**L-serine ammonia-lyase (SDSL) in Sus scrofa [A0A286ZID0]**

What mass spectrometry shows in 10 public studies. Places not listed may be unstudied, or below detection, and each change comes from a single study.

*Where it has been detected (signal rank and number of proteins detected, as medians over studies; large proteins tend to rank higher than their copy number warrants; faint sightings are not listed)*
- kidney — rank 280 of 3300 (1 study)
- liver — rank 540 of 3700 (2 studies, 400 to 680)
- duodenum — rank 540 of 3500 (1 study)
- jejunum — rank 590 of 3500 (1 study)
- pancreas — rank 1300 of 6500 (2 studies, 230 to 2400)
- small intestine submucosa — rank 880 of 1300 (1 study)
- cerebral cortex — rank 2200 of 4600 (1 study)
- stomach pylorus — rank 1800 of 3000 (1 study)
- caudate nucleus — rank 3000 of 5100 (1 study)
- pituitary gland — rank 3900 of 6400 (1 study)

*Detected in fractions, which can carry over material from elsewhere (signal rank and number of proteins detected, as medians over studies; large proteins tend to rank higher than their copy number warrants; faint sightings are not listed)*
- liver, cytosol — rank 94 of 1300 (1 study)
- liver, microsomes — rank 470 of 1800 (1 study)

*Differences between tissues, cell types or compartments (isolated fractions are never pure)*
- jejunum vs proximal colon, in gastrointestinal mucus of adult pig: 2.2x higher (n=3)